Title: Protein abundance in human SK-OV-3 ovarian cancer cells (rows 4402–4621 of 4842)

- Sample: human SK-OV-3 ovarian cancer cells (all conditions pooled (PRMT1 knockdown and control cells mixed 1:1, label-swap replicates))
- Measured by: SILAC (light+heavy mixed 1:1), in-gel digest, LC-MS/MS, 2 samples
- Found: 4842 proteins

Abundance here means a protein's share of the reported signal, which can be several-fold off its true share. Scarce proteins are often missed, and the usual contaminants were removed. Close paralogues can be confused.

Pro-cathepsin H (CTSH): 2.4 ppm; Zinc-regulated GTPase metalloprotein activator 1A (ZNG1A/ZNG1B/ZNG1E/…): 2.4 ppm; Fanconi anemia group D2 protein (FANCD2): 2.4 ppm; Stomatin (STOM): 2.4 ppm, seen in 1 of 2; Metallothionein-1X (MT1X/MT1E/MT2A/…): 2.4 ppm, seen in 1 of 2; TBC domain-containing protein kinase-like protein (TBCK): 2.4 ppm; LIM domain only protein 7 (LMO7): 2.4 ppm, seen in 1 of 2; UDP-glucose:glycoprotein glucosyltransferase 2 (UGGT2): 2.4 ppm; Triacylglycerol hydrolase DDHD2 (DDHD2): 2.3 ppm; Protein PRRC2B (PRRC2B): 2.3 ppm; Translation machinery-associated protein 7 (TMA7): 2.3 ppm, seen in 1 of 2; Phosphomannomutase 1 (PMM1): 2.3 ppm, seen in 1 of 2; Putative RNA-binding protein 15B (RBM15B): 2.3 ppm; Versican core protein (VCAN): 2.3 ppm; Rho family-interacting cell polarization regulator 1 (RIPOR1): 2.3 ppm; Coilin (COIL): 2.3 ppm, seen in 1 of 2; Gamma-tubulin complex component 6 (TUBGCP6): 2.3 ppm; Helicase SRCAP (SRCAP): 2.3 ppm; Protein unc-13 homolog B (UNC13B): 2.3 ppm; M-phase phosphoprotein 6 (MPHOSPH6): 2.3 ppm, seen in 1 of 2; Dihydroorotate dehydrogenase (quinone), mitochondrial (DHODH): 2.3 ppm, seen in 1 of 2; H(+)/Cl(-) exchange transporter 3 (CLCN3): 2.3 ppm; Iron-sulfur cluster assembly 2 homolog, mitochondrial (ISCA2): 2.3 ppm; RNA-binding protein 5 (RBM5): 2.3 ppm, seen in 1 of 2; Disks large-associated protein 5 (DLGAP5): 2.3 ppm, seen in 1 of 2; Snurportin-1 (SNUPN): 2.2 ppm, seen in 1 of 2.
ADP-dependent glucokinase (ADPGK): 2.2 ppm; Ran guanine nucleotide release factor (RANGRF): 2.2 ppm; Protein UXT (UXT): 2.2 ppm, seen in 1 of 2; Phospholipid scramblase 4 (PLSCR4): 2.2 ppm; Transmembrane protein 192 (TMEM192): 2.2 ppm; Formin-binding protein 1-like (FNBP1L): 2.2 ppm, seen in 1 of 2; RNA polymerase II-associated factor 1 homolog (PAF1): 2.2 ppm; Dual specificity tyrosine-phosphorylation-regulated kinase 1A (DYRK1A): 2.2 ppm; Golgi pH regulator B (GPR89B/GPR89A): 2.2 ppm; Polyamine-modulated factor 1 (PMF1): 2.2 ppm; DNA-directed RNA polymerase II subunit RPB7 (POLR2G): 2.2 ppm; Wolframin (WFS1): 2.2 ppm, seen in 1 of 2; Interleukin-1 receptor-associated kinase 1 (IRAK1): 2.2 ppm; Methionine synthase reductase (MTRR): 2.2 ppm, seen in 1 of 2; Ephrin-B1 (EFNB1): 2.2 ppm; Structural maintenance of chromosomes protein 6 (SMC6): 2.2 ppm; Nucleoporin Nup37 (NUP37): 2.2 ppm, seen in 1 of 2; PDZ domain-containing protein 8 (PDZD8): 2.2 ppm; Protein argonaute-3 (AGO3): 2.1 ppm; Ubiquitin carboxyl-terminal hydrolase 54 (USP54): 2.1 ppm, seen in 1 of 2; NADH dehydrogenase [ubiquinone] iron-sulfur protein 5 (NDUFS5): 2.1 ppm, seen in 1 of 2; Methylglutaconyl-CoA hydratase, mitochondrial (AUH): 2.1 ppm; mRNA (2'-O-methyladenosine-N(6)-)-methyltransferase (PCIF1): 2.1 ppm, seen in 1 of 2; Probable ATP-dependent RNA helicase DDX49 (DDX49): 2.1 ppm, seen in 1 of 2; Interferon regulatory factor 2-binding protein 2 (IRF2BP2): 2.1 ppm; OTU domain-containing protein 7B (OTUD7B): 2.1 ppm.
5'(3')-deoxyribonucleotidase, cytosolic type (NT5C): 2.1 ppm, seen in 1 of 2; Microspherule protein 1 (MCRS1): 2.1 ppm; E3 ubiquitin-protein ligase DZIP3 (DZIP3): 2.1 ppm, seen in 1 of 2; Hypoxia-inducible factor 1-alpha inhibitor (HIF1AN): 2.1 ppm; 5-taurinomethyluridine-[tRNA] synthase subunit MTO1, mitochondrial (MTO1): 2.1 ppm; 40-kDa huntingtin-associated protein (F8A1): 2.1 ppm, seen in 1 of 2; Cleavage and polyadenylation specificity factor subunit 4 (CPSF4): 2.1 ppm, seen in 1 of 2; Protein-arginine deiminase type-1 (PADI1): 2.1 ppm, seen in 1 of 2; DNA polymerase subunit gamma-1 (POLG): 2.1 ppm; Bifunctional peptidase and (3S)-lysyl hydroxylase JMJD7 (JMJD7): 2.1 ppm; Golgin subfamily A member 6-like protein 2 (GOLGA6L2): 2.1 ppm, seen in 1 of 2; N-alpha-acetyltransferase 30 (NAA30): 2.1 ppm, seen in 1 of 2; Serine/threonine-protein kinase LATS1 (LATS1): 2.1 ppm; Citramalyl-CoA lyase, mitochondrial (CLYBL): 2.1 ppm; RING-type E3 ubiquitin-protein ligase PPIL2 (PPIL2): 2.1 ppm; Mothers against decapentaplegic homolog 5 (SMAD5/SMAD1): 2.1 ppm; Microtubule-associated serine/threonine-protein kinase 3 (MAST3): 2.1 ppm; Zinc finger CCHC domain-containing protein 17 (ZCCHC17): 2.1 ppm; Cullin-9 (CUL9): 2.1 ppm, seen in 1 of 2; Disintegrin and metalloproteinase domain-containing protein 9 (ADAM9): 2.1 ppm, seen in 1 of 2; Threonine--tRNA ligase, mitochondrial (TARS2): 2.1 ppm; Rho GTPase-activating protein 21 (ARHGAP21): 2 ppm; Thymidine kinase, cytosolic (TK1): 2 ppm; Zinc finger protein 512 (ZNF512): 2 ppm, seen in 1 of 2; NAD-dependent protein deacetylase sirtuin-1 (SIRT1): 2 ppm; Valine--tRNA ligase, mitochondrial (VARS2): 2 ppm.
F-box only protein 38 (FBXO38): 2 ppm; Death domain-associated protein 6 (DAXX): 2 ppm; Late secretory pathway protein AVL9 homolog (AVL9): 2 ppm, seen in 1 of 2; Death-associated protein kinase 3 (DAPK3): 2 ppm; BLOC-2 complex member HPS3 (HPS3): 2 ppm; Pleckstrin-2 (PLEK2): 2 ppm; Mitochondrial glutathione transporter SLC25A40 (SLC25A40): 2 ppm, seen in 1 of 2; DnaJ homolog subfamily C member 1 (DNAJC1): 2 ppm, seen in 1 of 2; MICOS complex subunit MIC13 (MICOS13): 2 ppm, seen in 1 of 2; Phosphatidylcholine transfer protein (PCTP): 2 ppm; Chondroitin sulfate synthase 2 (CHPF): 2 ppm; Peptide deformylase, mitochondrial (PDF): 2 ppm; Peroxisomal trans-2-enoyl-CoA reductase (PECR): 2 ppm, seen in 1 of 2; TNF receptor-associated factor 6 (TRAF6): 2 ppm; Selenoprotein F (SELENOF): 2 ppm, seen in 1 of 2; Autophagy-related protein 2 homolog B (ATG2B): 2 ppm; Phosphatidylinositol 3-kinase regulatory subunit beta (PIK3R2): 2 ppm; Protein tyrosine phosphatase type IVA 1 (PTP4A1): 2 ppm, seen in 1 of 2; Protein Hook homolog 1 (HOOK1): 1.9 ppm, seen in 1 of 2; Mitogen-activated protein kinase kinase kinase kinase 3 (MAP4K3): 1.9 ppm; GTP cyclohydrolase 1 feedback regulatory protein (GCHFR): 1.9 ppm; Signal-induced proliferation-associated 1-like protein 3 (SIPA1L3): 1.9 ppm; Heat shock 70 kDa protein 12A (HSPA12A): 1.9 ppm; Isobutyryl-CoA dehydrogenase, mitochondrial (ACAD8): 1.9 ppm; rRNA methyltransferase 1, mitochondrial (MRM1): 1.9 ppm, seen in 1 of 2; Lipid droplet-associated hydrolase (LDAH): 1.9 ppm, seen in 1 of 2.
Integrator complex subunit 2 (INTS2): 1.9 ppm, seen in 1 of 2; tRNA wybutosine-synthesizing protein 4 (LCMT2): 1.9 ppm, seen in 1 of 2; Vezatin (VEZT): 1.9 ppm; Zinc finger C3HC-type protein 1 (ZC3HC1): 1.9 ppm; Tetratricopeptide repeat protein 4 (TTC4): 1.9 ppm; Leucine-rich repeat and calponin homology domain-containing protein 1 (LRCH1): 1.9 ppm; Elongator complex protein 6 (ELP6): 1.9 ppm; Arginyl-tRNA--protein transferase 1 (ATE1): 1.9 ppm; Small ribosomal subunit protein mS33 (MRPS33): 1.9 ppm; Dimethyladenosine transferase 2, mitochondrial (TFB2M): 1.9 ppm, seen in 1 of 2; Fibulin-2 (FBLN2): 1.9 ppm, seen in 1 of 2; Sorting nexin-18 (SNX18): 1.9 ppm; Cytochrome c oxidase assembly factor 1 homolog (COA1): 1.9 ppm; Teneurin-3 (TENM3): 1.9 ppm; Queuine tRNA-ribosyltransferase accessory subunit 2 (QTRT2): 1.9 ppm; Magnesium transporter NIPA1 (NIPA1): 1.9 ppm; DnaJ homolog subfamily C member 2 (DNAJC2): 1.9 ppm; DNA-directed RNA polymerase III subunit RPC1 (POLR3A): 1.9 ppm; Selenoprotein N (SELENON): 1.9 ppm, seen in 1 of 2; Transcription factor JunB (JUNB): 1.9 ppm; DNA primase small subunit (PRIM1): 1.9 ppm, seen in 1 of 2; Bromodomain adjacent to zinc finger domain protein 2A (BAZ2A): 1.9 ppm; Zinc finger protein ubi-d4 (DPF2): 1.9 ppm, seen in 1 of 2; Glutaredoxin-1 (GLRX): 1.9 ppm, seen in 1 of 2; RRP15-like protein (RRP15): 1.8 ppm, seen in 1 of 2; DDB1- and CUL4-associated factor 8 (DCAF8): 1.8 ppm, seen in 1 of 2.
FAST kinase domain-containing protein 5, mitochondrial (FASTKD5): 1.8 ppm; Epithelial cell adhesion molecule (EPCAM): 1.8 ppm, seen in 1 of 2; Protein mono-ADP-ribosyltransferase PARP9 (PARP9): 1.8 ppm; RanBP-type and C3HC4-type zinc finger-containing protein 1 (RBCK1): 1.8 ppm; Selenoprotein K (SELENOK): 1.8 ppm; Spliceosome-associated protein CWC15 homolog (CWC15): 1.8 ppm; Lysine-specific demethylase 9 (RSBN1): 1.8 ppm, seen in 1 of 2; Microtubule cross-linking factor 2 (MTCL2): 1.8 ppm; Uridine-cytidine kinase-like 1 (UCKL1): 1.8 ppm; Syndecan-4 (SDC4): 1.8 ppm; Protein CASC3 (CASC3): 1.8 ppm, seen in 1 of 2; E3 ubiquitin-protein ligase MGRN1 (MGRN1/RNF157): 1.8 ppm; Protein canopy homolog 4 (CNPY4): 1.8 ppm; V-type proton ATPase subunit d 2 (ATP6V0D2): 1.8 ppm, seen in 1 of 2; Oxidized purine nucleoside triphosphate hydrolase (NUDT1): 1.8 ppm, seen in 1 of 2; CCAAT/enhancer-binding protein delta (CEBPD): 1.8 ppm; NAD-dependent protein deacetylase sirtuin-2 (SIRT2): 1.8 ppm; Myotubularin-related protein 13 (SBF2): 1.7 ppm; Phospholipid scramblase 1 (PLSCR1): 1.7 ppm; Mitochondrial tRNA-specific 2-thiouridylase 1 (TRMU): 1.7 ppm; Serine/threonine-protein kinase 11-interacting protein (STK11IP): 1.7 ppm; Germinal-center associated nuclear protein (MCM3AP): 1.7 ppm, seen in 1 of 2; DNA-directed RNA polymerase I subunit RPA43 (POLR1F): 1.7 ppm; Lethal(3)malignant brain tumor-like protein 3 (L3MBTL3): 1.7 ppm; Anaphase-promoting complex subunit 2 (ANAPC2): 1.7 ppm; WD repeat-containing protein 91 (WDR91): 1.7 ppm.
Phosphatidylinositol 4,5-bisphosphate 3-kinase catalytic subunit beta isoform (PIK3CB): 1.7 ppm; Coiled-coil domain-containing protein 127 (CCDC127): 1.7 ppm, seen in 1 of 2; Sortilin (SORT1): 1.7 ppm; Beta-centractin (ACTR1B): 1.7 ppm; SWI/SNF-related matrix-associated actin-dependent regulator of chromatin subfamily A containing DEAD/H box 1 (SMARCAD1): 1.7 ppm, seen in 1 of 2; Kinesin-like protein KIF1C (KIF1C): 1.7 ppm; Bridge-like lipid transfer protein family member 3A (BLTP3A): 1.7 ppm; Ankyrin repeat domain-containing protein 50 (ANKRD50): 1.7 ppm; Transcription initiation factor TFIID subunit 2 (TAF2): 1.7 ppm; Chromodomain-helicase-DNA-binding protein 2 (CHD2): 1.7 ppm, seen in 1 of 2; Probable E3 ubiquitin-protein ligase HERC1 (HERC1): 1.7 ppm; DNA methyltransferase 1-associated protein 1 (DMAP1): 1.7 ppm; Pericentrin (PCNT): 1.7 ppm; Gem-associated protein 6 (GEMIN6): 1.7 ppm; Homeobox protein Hox-C8 (HOXC8/HOXB8): 1.7 ppm, seen in 1 of 2; Probable E3 ubiquitin-protein ligase HECTD4 (HECTD4): 1.7 ppm; E3 ubiquitin-protein ligase NEDD4-like (NEDD4L): 1.7 ppm; E3 SUMO-protein ligase PIAS1 (PIAS1): 1.7 ppm, seen in 1 of 2; Zinc finger MYM-type protein 2 (ZMYM2): 1.7 ppm; Dedicator of cytokinesis protein 6 (DOCK6): 1.7 ppm; Retroelement silencing factor 1 (RESF1): 1.6 ppm; Cytoplasmic tRNA 2-thiolation protein 1 (CTU1): 1.6 ppm; Gamma-tubulin complex component 5 (TUBGCP5): 1.6 ppm; Transmembrane protein 237 (TMEM237): 1.6 ppm, seen in 1 of 2; Methylcytosine dioxygenase TET2 (TET2/TET3): 1.6 ppm; Sperm-associated antigen 5 (SPAG5): 1.6 ppm, seen in 1 of 2.
tRNA N6-adenosine threonylcarbamoyltransferase, mitochondrial (OSGEPL1): 1.6 ppm; T-cell immunomodulatory protein (ITFG1): 1.6 ppm; Voltage-dependent calcium channel subunit alpha-2/delta-1 (CACNA2D1): 1.6 ppm; Nucleosome-remodeling factor subunit BPTF (BPTF): 1.6 ppm; SLAIN motif-containing protein 1 (SLAIN1): 1.6 ppm, seen in 1 of 2; Rho guanine nucleotide exchange factor 17 (ARHGEF17): 1.6 ppm; SEC14-like protein 1 (SEC14L1): 1.6 ppm; Tissue alpha-L-fucosidase (FUCA1): 1.6 ppm, seen in 1 of 2; U5 small nuclear ribonucleoprotein TSSC4 (TSSC4): 1.6 ppm; Methylenetetrahydrofolate reductase (NADPH) (MTHFR): 1.6 ppm; Spermatogenesis-associated protein 20 (SPATA20): 1.6 ppm, seen in 1 of 2; ATP-dependent RNA helicase DDX55 (DDX55): 1.6 ppm; WD repeat-containing protein 37 (WDR37): 1.6 ppm, seen in 1 of 2; FAD-linked sulfhydryl oxidase ALR (GFER): 1.6 ppm; Krueppel-like factor 16 (KLF16): 1.6 ppm; Protein YIPF3 (YIPF3): 1.6 ppm, seen in 1 of 2; Ribitol 5-phosphate transferase FKRP (FKRP): 1.6 ppm; FAST kinase domain-containing protein 1, mitochondrial (FASTKD1): 1.5 ppm; Probable ATP-dependent RNA helicase DDX60-like (DDX60L): 1.5 ppm; AP-1 complex subunit sigma-3 (AP1S3): 1.5 ppm, seen in 1 of 2; Pleckstrin homology domain-containing family G member 3 (PLEKHG3): 1.5 ppm; Ubiquitin-protein ligase E3B (UBE3B): 1.5 ppm, seen in 1 of 2; SWI/SNF-related matrix-associated actin-dependent regulator of chromatin subfamily A-like protein 1 (SMARCAL1): 1.5 ppm; Pre-mRNA cleavage complex 2 protein Pcf11 (PCF11): 1.5 ppm, seen in 1 of 2; Ras GTPase-activating protein 3 (RASA3): 1.5 ppm; Proline-rich protein 5-like (PRR5L): 1.5 ppm, seen in 1 of 2.
TGF-beta-activated kinase 1 and MAP3K7-binding protein 2 (TAB2): 1.5 ppm, seen in 1 of 2; Dehydrogenase/reductase SDR family member 13 (DHRS13): 1.5 ppm; E3 ubiquitin-protein ligase AMFR (AMFR): 1.5 ppm; E3 ubiquitin-protein ligase TRIM4 (TRIM4): 1.5 ppm; 18S rRNA aminocarboxypropyltransferase (TSR3): 1.5 ppm, seen in 1 of 2; Cytohesin-2 (CYTH2/CYTH1/CYTH3): 1.5 ppm; Ferredoxin-2, mitochondrial (FDX2): 1.5 ppm, seen in 1 of 2; Glucosamine-6-phosphate deaminase 2 (GNPDA2): 1.5 ppm, seen in 1 of 2; Calmodulin-regulated spectrin-associated protein 2 (CAMSAP2): 1.5 ppm; Zinc transporter ZIP10 (SLC39A10): 1.5 ppm; Kinesin-like protein KIF23 (KIF23): 1.5 ppm; BAR/IMD domain-containing adapter protein 2-like 1 (BAIAP2L1): 1.5 ppm.